Tmem86b (Lysoplasmalogenase TMEM86B), Rattus norvegicus [B0BNF0]

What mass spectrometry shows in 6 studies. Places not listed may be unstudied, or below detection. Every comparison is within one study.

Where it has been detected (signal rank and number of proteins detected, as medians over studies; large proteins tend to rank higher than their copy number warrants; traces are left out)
- liver — rank 1000 of 3100 (4 studies, 880 to 1600)
- INS-1E cells — rank 5900 of 10000 (1 study)

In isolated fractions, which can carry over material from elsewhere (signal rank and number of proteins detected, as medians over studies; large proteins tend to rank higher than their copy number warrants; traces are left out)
- liver, microsomes — rank 870 of 5400 (1 study)